Acute insulin response of phosphorylation in antimycin A-treated mouse 3T3-L1 adipocytes (1 to 99 of 799)

Cultured mouse 3T3-L1 adipocytes were treated for 2 hours with antimycin A, an inhibitor of mitochondrial complex III that increases mitochondrial oxidant production, then serum-starved and given 100 nM insulin or vehicle for 10 minutes. Phosphopeptides were enriched from whole-cell digests and quantified label-free.

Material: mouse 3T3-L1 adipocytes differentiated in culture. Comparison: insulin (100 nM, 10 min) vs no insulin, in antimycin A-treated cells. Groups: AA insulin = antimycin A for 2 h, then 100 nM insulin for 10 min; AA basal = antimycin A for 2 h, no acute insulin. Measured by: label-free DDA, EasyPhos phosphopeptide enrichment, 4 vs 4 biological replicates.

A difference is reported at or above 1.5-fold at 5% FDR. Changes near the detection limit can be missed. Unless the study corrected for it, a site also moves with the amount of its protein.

Of 15383 phosphorylation sites tested, 671 were higher and 128 lower in “AA insulin” than in “AA basal”.

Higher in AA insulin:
{"gene name": "Plekhm1", "residue": "S433", "accession": "Q7TSI1", "description": "Pleckstrin homology domain-containing family M member 1", "fold": "91×", "same direction in": "4/4", "q": 0.001}
{"gene name": "Rps6", "residue": "S235", "accession": "P62754", "description": "Small ribosomal subunit protein eS6", "fold": "70×", "same direction in": "4/4", "q": "2e-05"}
{"gene name": "Tacc2", "residue": "T521", "accession": "Q9JJG0", "description": "Transforming acidic coiled-coil-containing protein 2", "fold": "69×", "same direction in": "4/4", "q": "2e-05"}
{"gene name": "Raph1", "residue": "S861", "accession": "F2Z3U3", "description": "Ras association (RalGDS/AF-6) and pleckstrin homology domains 1", "fold": "60×", "same direction in": "4/4", "q": 0.005}
{"gene name": "Pde3b", "residue": "S536", "accession": "Q61409", "description": "cGMP-inhibited 3',5'-cyclic phosphodiesterase 3B", "fold": "55×", "same direction in": "4/4", "q": 0.0002}
{"gene name": "Bltp3a", "residue": "S430", "accession": "B2KF50", "description": "Bridge-like lipid transfer protein family member 3A", "fold": "47×", "same direction in": "4/4", "q": "6e-05"}
{"gene name": "Akt2", "residue": "S458", "accession": "Q60823", "description": "RAC-beta serine/threonine-protein kinase", "fold": "44×", "same direction in": "4/4", "q": 0.009}
{"gene name": "Pde3b", "residue": "S421", "accession": "Q61409", "description": "cGMP-inhibited 3',5'-cyclic phosphodiesterase 3B", "fold": "41×", "same direction in": "4/4", "q": "1e-05"}
{"gene name": "Araf", "residue": "T181", "accession": "P04627", "description": "Serine/threonine-protein kinase A-Raf", "fold": "40×", "same direction in": "4/4", "q": 0.002}
{"gene name": "Pde3b", "residue": "S425", "accession": "Q61409", "description": "cGMP-inhibited 3',5'-cyclic phosphodiesterase 3B", "fold": "40×", "same direction in": "2/2", "q": 0.04}
{"gene name": "Pde3b", "residue": "S474", "accession": "Q61409", "description": "cGMP-inhibited 3',5'-cyclic phosphodiesterase 3B", "fold": "39×", "same direction in": "4/4", "q": 0.0005}
{"gene name": "Plekhm1", "residue": "T435", "accession": "Q7TSI1", "description": "Pleckstrin homology domain-containing family M member 1", "fold": "38×", "same direction in": "3/3", "q": 0.02}
{"gene name": "Gga2", "residue": "S418", "accession": "Q6P5E6", "description": "ADP-ribosylation factor-binding protein GGA2", "fold": "37×", "same direction in": "4/4", "q": 0.0003}
{"gene name": "Rab3gap1", "residue": "S536", "accession": "Q80UJ7", "description": "Rab3 GTPase-activating protein catalytic subunit", "fold": "37×", "same direction in": "4/4", "q": 0.0008}
{"gene name": "Afdn", "residue": "S1795", "accession": "Q9QZQ1", "description": "Afadin", "fold": "34×", "same direction in": "4/4", "q": 0.0001}
{"gene name": "Ubap1", "residue": "S146", "accession": "Q8BH48", "description": "Ubiquitin-associated protein 1", "fold": "31×", "same direction in": "4/4", "q": 0.0001}
{"gene name": "Numa1", "residue": "S1974", "accession": "E9Q7G0", "description": "Nuclear mitotic apparatus protein 1", "fold": "29×", "same direction in": "4/4", "q": 0.0001}
{"gene name": "Akt2", "residue": "Y456", "accession": "Q60823", "description": "RAC-beta serine/threonine-protein kinase", "fold": "27×", "same direction in": "4/4", "q": 0.007}
{"gene name": "Araf", "residue": "S186", "accession": "P04627", "description": "Serine/threonine-protein kinase A-Raf", "fold": "27×", "same direction in": "4/4", "q": 0.002}
{"gene name": "Rps6", "residue": "S240", "accession": "P62754", "description": "Small ribosomal subunit protein eS6", "fold": "27×", "same direction in": "4/4", "q": 0.0005}
{"gene name": "Rps6", "residue": "S236", "accession": "P62754", "description": "Small ribosomal subunit protein eS6", "fold": "25×", "same direction in": "4/4", "q": 0.0002}
{"gene name": "Acaca", "residue": "S5", "accession": "Q5SWU9", "description": "Acetyl-CoA carboxylase 1", "fold": "25×", "same direction in": "4/4", "q": 0.003}
{"gene name": "Mapk1", "residue": "Y185", "accession": "P63085", "description": "Mitogen-activated protein kinase 1", "fold": "24×", "same direction in": "4/4", "q": "5e-06"}
{"gene name": "Riox1", "residue": "S107", "accession": "Q9JJF3", "description": "Ribosomal oxygenase 1", "fold": "23×", "same direction in": "4/4", "q": "4e-05"}
{"gene name": "Rps6ka3", "residue": "S375", "accession": "P18654", "description": "Ribosomal protein S6 kinase alpha-3", "fold": "23×", "same direction in": "4/4", "q": 0.02}
{"gene name": "Ulk1", "residue": "S614", "accession": "O70405", "description": "Serine/threonine-protein kinase ULK1", "fold": "23×", "same direction in": "4/4", "q": "9e-05"}
{"gene name": "Dmtn", "residue": "S28", "accession": "Q9WV69", "description": "Dematin", "fold": "22×", "same direction in": "3/3", "q": 0.004}
{"gene name": "Mapk3", "residue": "Y205", "accession": "Q63844", "description": "Mitogen-activated protein kinase 3", "fold": "21×", "same direction in": "4/4", "q": "6e-06"}
{"gene name": "Pfkfb3", "residue": "T492", "accession": "A7UAK5", "description": "6-phosphofructo-2-kinase/fructose-2, 6-biphosphatase 3 splice variant 2", "fold": "21×", "same direction in": "3/3", "q": 0.04}
{"gene name": "Akt1s1", "residue": "T247", "accession": "Q9D1F4", "description": "Proline-rich AKT1 substrate 1", "fold": "20×", "same direction in": "4/4", "q": 0.0001}
{"gene name": "Tnks1bp1", "residue": "T1025", "accession": "P58871", "description": "182 kDa tankyrase-1-binding protein", "fold": "20×", "same direction in": "4/4", "q": 0.0006}
{"gene name": "Irs2", "residue": "S362", "accession": "P81122", "description": "Insulin receptor substrate 2", "fold": "19×", "same direction in": "4/4", "q": 0.0002}
{"gene name": "Wdr33", "residue": "S1213", "accession": "Q8K4P0", "description": "pre-mRNA 3' end processing protein WDR33", "fold": "19×", "same direction in": "4/4", "q": 0.006}
{"gene name": "Senp7", "residue": "S47", "accession": "Q8BUH8", "description": "Sentrin-specific protease 7", "fold": "19×", "same direction in": "4/4", "q": 0.003}
{"gene name": "Zfhx3", "residue": "S2233", "accession": "Q61329", "description": "Zinc finger homeobox protein 3", "fold": "19×", "same direction in": "2/2", "q": 0.001}
{"gene name": "Pfkfb3", "residue": "S496", "accession": "A7UAK5", "description": "6-phosphofructo-2-kinase/fructose-2, 6-biphosphatase 3 splice variant 2", "fold": "18×", "same direction in": "4/4", "q": 0.02}
{"gene name": "Tlr9", "residue": "S423", "accession": "Q9EQU3", "description": "Toll-like receptor 9", "fold": "18×", "same direction in": "4/4", "q": 0.0007}
{"gene name": "Dock1", "residue": "T1767", "accession": "Q8BUR4", "description": "Dedicator of cytokinesis protein 1", "fold": "17×", "same direction in": "4/4", "q": 0.004}
{"gene name": "Plekhg3", "residue": "S1136", "accession": "Q4VAC9", "description": "Pleckstrin homology domain-containing family G member 3", "fold": "15×", "same direction in": "4/4", "q": 0.02}
{"gene name": "Caskin2", "residue": "T919", "accession": "Q8VHK1", "description": "Caskin-2", "fold": "15×", "same direction in": "4/4", "q": 0.04}
{"gene name": "Mylk", "residue": "S1795", "accession": "Q6PDN3", "description": "Myosin light chain kinase, smooth muscle", "fold": "15×", "same direction in": "2/2", "q": 0.02}
{"gene name": "Tnks1bp1", "residue": "S1024", "accession": "P58871", "description": "182 kDa tankyrase-1-binding protein", "fold": "14×", "same direction in": "3/3", "q": 0.0006}
{"gene name": "Pfkfb3", "residue": "S507", "accession": "A7UAK5", "description": "6-phosphofructo-2-kinase/fructose-2, 6-biphosphatase 3 splice variant 2", "fold": "14×", "same direction in": "4/4", "q": 0.005}
{"gene name": "Pdcd4", "residue": "S76", "accession": "Q61823", "description": "Programmed cell death protein 4", "fold": "14×", "same direction in": "4/4", "q": 0.003}
{"gene name": "Snx16", "residue": "S51", "accession": "Q8C080", "description": "Sorting nexin-16", "fold": "14×", "same direction in": "4/4", "q": 0.01}
{"gene name": "Dock7", "residue": "T2114", "accession": "Q8R1A4", "description": "Dedicator of cytokinesis protein 7", "fold": "14×", "same direction in": "2/2", "q": 0.04}
{"gene name": "Ankle2", "residue": "S820", "accession": "Q6P1H6", "description": "Ankyrin repeat and LEM domain-containing protein 2", "fold": "13×", "same direction in": "4/4", "q": "2e-05"}
{"gene name": "Ppfia1", "residue": "S690", "accession": "B2RXQ2", "description": "Ppfia1 protein", "fold": "13×", "same direction in": "3/3", "q": 0.04}
{"gene name": "Hdgfl2", "residue": "S450", "accession": "Q3UMU9", "description": "Hepatoma-derived growth factor-related protein 2", "fold": "13×", "same direction in": "4/4", "q": "1e-05"}
{"gene name": "Phka2", "residue": "S735", "accession": "Q8BWJ3", "description": "Phosphorylase b kinase regulatory subunit alpha, liver isoform", "fold": "13×", "same direction in": "4/4", "q": 0.001}

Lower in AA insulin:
{"gene": "Anxa1", "residue": "S41", "protein id": "P10107", "protein": "Annexin A1", "fold": "31×", "same direction in": "3/3", "q": 0.04}
{"gene": "Dclk1", "residue": "T324", "protein id": "Q9JLM8", "protein": "Serine/threonine-protein kinase DCLK1", "fold": "31×", "same direction in": "2/2", "q": 0.02}
{"gene": "Bnip3l", "residue": "S63", "protein id": "Q9Z2F7", "protein": "BCL2/adenovirus E1B 19 kDa protein-interacting protein 3-like", "fold": "16×", "same direction in": "2/2", "q": 0.02}
{"gene": "Peg10", "residue": "S7", "protein id": "Q7TN75", "protein": "Retrotransposon-derived protein PEG10", "fold": "15×", "same direction in": "2/2", "q": 0.04}
{"gene": "Cep170b", "residue": "T425", "protein id": "Q80U49", "protein": "Centrosomal protein of 170 kDa protein B", "fold": "7.9×", "same direction in": "3/3", "q": 0.02}
{"gene": "P33monox", "residue": "S171", "protein id": "Q9DBN4", "protein": "Putative monooxygenase p33MONOX", "fold": "6.5×", "same direction in": "3/3", "q": 0.009}
{"gene": "Dclk1", "residue": "T34", "protein id": "Q9JLM8", "protein": "Serine/threonine-protein kinase DCLK1", "fold": "6.3×", "same direction in": "3/3", "q": 0.004}
{"gene": "Tcea1", "residue": "S97", "protein id": "P10711", "protein": "Transcription elongation factor A protein 1", "fold": "4.9×", "same direction in": "4/4", "q": 0.02}
{"gene": "Fnbp1", "residue": "S302", "protein id": "Q80TY0", "protein": "Formin-binding protein 1", "fold": "4.8×", "same direction in": "3/3", "q": 0.01}
{"gene": "Ankrd17", "residue": "S2040", "protein id": "Q99NH0", "protein": "Ankyrin repeat domain-containing protein 17", "fold": "4.7×", "same direction in": "3/3", "q": 0.04}
{"gene": "Kdm5c", "residue": "S896", "protein id": "P41230", "protein": "Lysine-specific demethylase 5C", "fold": "4.7×", "same direction in": "4/4", "q": 0.05}
{"gene": "Ranbp2", "residue": "S2127", "protein id": "Q9ERU9", "protein": "E3 SUMO-protein ligase RanBP2", "fold": "4.4×", "same direction in": "3/3", "q": 0.02}
{"gene": "Errfi1", "residue": "S460", "protein id": "Q99JZ7", "protein": "ERBB receptor feedback inhibitor 1", "fold": "4.3×", "same direction in": "4/4", "q": 0.02}
{"gene": "Rb1cc1", "residue": "S1366", "protein id": "Q9ESK9", "protein": "RB1-inducible coiled-coil protein 1", "fold": "4.3×", "same direction in": "3/3", "q": 0.01}
{"gene": "Eef1d", "residue": "S37", "protein id": "P57776", "protein": "Elongation factor 1-delta", "fold": "4.2×", "same direction in": "3/3", "q": 0.04}
{"gene": "P33monox", "residue": "S183", "protein id": "Q9DBN4", "protein": "Putative monooxygenase p33MONOX", "fold": "4.1×", "same direction in": "4/4", "q": 0.004}
{"gene": "Snap23", "residue": "T24", "protein id": "O09044", "protein": "Synaptosomal-associated protein 23", "fold": "4.1×", "same direction in": "4/4", "q": 0.02}
{"gene": "Zbtb7a", "residue": "S335", "protein id": "O88939", "protein": "Zinc finger and BTB domain-containing protein 7A", "fold": "4×", "same direction in": "2/2", "q": 0.04}
{"gene": "Lpin1", "residue": "S487", "protein id": "Q91ZP3", "protein": "Phosphatidate phosphatase LPIN1", "fold": "3.5×", "same direction in": "4/4", "q": 0.03}
{"gene": "Rrbp1", "residue": "S187", "protein id": "Q99PL5", "protein": "Ribosome-binding protein 1", "fold": "3.5×", "same direction in": "4/4", "q": 0.0009}
{"gene": "Tgoln2", "residue": "S278", "protein id": "Q62314", "protein": "Trans-Golgi network integral membrane protein 2", "fold": "3.4×", "same direction in": "2/2", "q": 0.04}
{"gene": "Fkbp15", "residue": "S317", "protein id": "Q6P9Q6", "protein": "FK506-binding protein 15", "fold": "3.1×", "same direction in": "4/4", "q": 0.04}
{"gene": "Palm", "residue": "T141 and/or T145", "protein id": "Q9Z0P4", "protein": "Paralemmin-1", "fold": "3.1×", "same direction in": "4/4", "q": 0.0002}
{"gene": "Irs1", "residue": "S761", "protein id": "P35569", "protein": "Insulin receptor substrate 1", "fold": "3.1×", "same direction in": "3/3", "q": 0.03}
{"gene": "Tcea1", "residue": "S96", "protein id": "P10711", "protein": "Transcription elongation factor A protein 1", "fold": "3.1×", "same direction in": "4/4", "q": 0.001}
{"gene": "Retreg2", "residue": "T301", "protein id": "Q6NS82", "protein": "Reticulophagy regulator 2", "fold": "2.9×", "same direction in": "4/4", "q": 0.04}
{"gene": "Fcho2", "residue": "T524", "protein id": "Q3UQN2", "protein": "F-BAR domain only protein 2", "fold": "2.8×", "same direction in": "3/3", "q": 0.02}
{"gene": "Slain2", "residue": "S350", "protein id": "Q8CI08", "protein": "SLAIN motif-containing protein 2", "fold": "2.8×", "same direction in": "4/4", "q": 0.002}
{"gene": "Phldb1", "residue": "T518", "protein id": "Q6PDH0", "protein": "Pleckstrin homology-like domain family B member 1", "fold": "2.8×", "same direction in": "4/4", "q": 0.02}
{"gene": "Rbm14", "residue": "Y576", "protein id": "Q8C2Q3", "protein": "RNA-binding protein 14", "fold": "2.8×", "same direction in": "3/3", "q": 0.04}
{"gene": "Eif4g1", "residue": "S1081", "protein id": "Q6NZJ6", "protein": "Eukaryotic translation initiation factor 4 gamma 1", "fold": "2.8×", "same direction in": "4/4", "q": 0.0005}
{"gene": "Chchd3", "residue": "S51", "protein id": "Q9CRB9", "protein": "MICOS complex subunit Mic19", "fold": "2.7×", "same direction in": "3/3", "q": 0.03}
{"gene": "Lrrfip1", "residue": "S84", "protein id": "Q3UZ39", "protein": "Leucine-rich repeat flightless-interacting protein 1", "fold": "2.7×", "same direction in": "3/3", "q": 0.04}
{"gene": "Ahnak", "residue": "S5508", "protein id": "E9Q616", "protein": "AHNAK nucleoprotein", "fold": "2.6×", "same direction in": "4/4", "q": 0.02}
{"gene": "Map4k3", "residue": "S422", "protein id": "Q99JP0", "protein": "Mitogen-activated protein kinase kinase kinase kinase 3", "fold": "2.6×", "same direction in": "4/4", "q": 0.005}
{"gene": "Fkbp15", "residue": "S315", "protein id": "Q6P9Q6", "protein": "FK506-binding protein 15", "fold": "2.6×", "same direction in": "2/2", "q": 0.02}
{"gene": "Npm1", "residue": "S10", "protein id": "Q61937", "protein": "Nucleophosmin", "fold": "2.6×", "same direction in": "3/3", "q": 0.01}
{"gene": "Nfia", "residue": "S310", "protein id": "Q02780", "protein": "Nuclear factor 1 A-type", "fold": "2.6×", "same direction in": "4/4", "q": 0.0006}
{"gene": "Srrm1", "residue": "S784", "protein id": "Q52KI8", "protein": "Serine/arginine repetitive matrix protein 1", "fold": "2.5×", "same direction in": "4/4", "q": 0.004}
{"gene": "Ahnak", "residue": "S213", "protein id": "E9Q616", "protein": "AHNAK nucleoprotein", "fold": "2.5×", "same direction in": "4/4", "q": 0.001}
{"gene": "Zc3hc1", "residue": "S413", "protein id": "Q80YV2", "protein": "Zinc finger C3HC-type protein 1", "fold": "2.5×", "same direction in": "3/3", "q": 0.02}
{"gene": "Kank2", "residue": "T14 and/or S19", "protein id": "Q8BX02", "protein": "KN motif and ankyrin repeat domain-containing protein 2", "fold": "2.5×", "same direction in": "4/4", "q": 0.0002}
{"gene": "Tanc1", "residue": "S63", "protein id": "Q0VGY8", "protein": "Protein TANC1", "fold": "2.5×", "same direction in": "4/4", "q": 0.04}
{"gene": "Tanc1", "residue": "S64", "protein id": "Q0VGY8", "protein": "Protein TANC1", "fold": "2.5×", "same direction in": "4/4", "q": 0.04}
{"gene": "Agfg1", "residue": "T177", "protein id": "Q8K2K6", "protein": "Arf-GAP domain and FG repeat-containing protein 1", "fold": "2.5×", "same direction in": "4/4", "q": 0.003}
{"gene": "Dcst2", "residue": "S554", "protein id": "A0A140LIJ0", "protein": "DC-STAMP domain-containing protein 2", "fold": "2.5×", "same direction in": "4/4", "q": 0.02}
{"gene": "Palm", "residue": "S112", "protein id": "Q9Z0P4", "protein": "Paralemmin-1", "fold": "2.5×", "same direction in": "2/2", "q": 0.02}
{"gene": "Cep170", "residue": "S1104", "protein id": "Q6A065", "protein": "Centrosomal protein of 170 kDa", "fold": "2.4×", "same direction in": "3/3", "q": 0.02}
{"gene": "Tsc22d4", "residue": "T57", "protein id": "Q9EQN3", "protein": "TSC22 domain family protein 4", "fold": "2.4×", "same direction in": "4/4", "q": 0.004}

Increases are led by insulin pathway sites on Akt2, A-Raf, Pde3b, Plekhm1, ribosomal protein S6, ULK1, acetyl-CoA carboxylase 1 and the ERK1/2 activation loops.